**GLRX3 – Glutaredoxin 3, Equus caballus [A0A9L0TUL0]**

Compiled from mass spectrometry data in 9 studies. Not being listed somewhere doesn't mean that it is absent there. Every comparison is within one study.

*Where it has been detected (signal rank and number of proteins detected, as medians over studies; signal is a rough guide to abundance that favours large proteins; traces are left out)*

myofibroblasts; rank 590 of 3200 (1 study)
yolk sac fluid; rank 270 of 660 (1 study)
right ventricle; rank 1100 of 4600 (1 study)
left ventricle; rank 950 of 3600 (2 studies, 930 to 970)
endometrium; rank 730 of 2000 (1 study)
synovial fluid; rank 430 of 670 (1 study)
right atrium; rank 1100 of 3900 (2 studies)
left atrium; rank 1100 of 3100 (3 studies, 980 to 1200)
common digital extensor tendon; rank 1300 of 3800 (1 study)
superficial digital flexor tendon; rank 1500 of 4600 (1 study)
articular cartilage; rank 1300 of 3000 (1 study)
deep digital flexor tendon; rank 1500 of 3900 (1 study)